## Bacteroides thetaiotaomicron BT_2369 – Putative lipoprotein

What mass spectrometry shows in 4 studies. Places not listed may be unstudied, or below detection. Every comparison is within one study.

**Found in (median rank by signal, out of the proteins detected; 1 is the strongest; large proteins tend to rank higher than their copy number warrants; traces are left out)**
• cultured cells	no. 1000 of 2000 (2 studies, 910 to 1200)
• cultured cells (Bacteroides thetaiotaomicron with Agathobacter rectalis)	no. 1300 of 2000 (1 study)

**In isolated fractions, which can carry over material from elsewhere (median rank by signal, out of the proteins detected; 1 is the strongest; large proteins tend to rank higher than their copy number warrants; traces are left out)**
• cultured cells, membranes	no. 320 of 3200 (1 study)

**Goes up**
• BT1221 (G6PDH) deletion vs wild type, in whole cells of Bacteroides thetaiotaomicron VPI-5482: 2-fold (n=6)
• rokA (glucokinase) deletion vs wild type, in whole cells of Bacteroides thetaiotaomicron VPI-5482: 1.6-fold (n=5)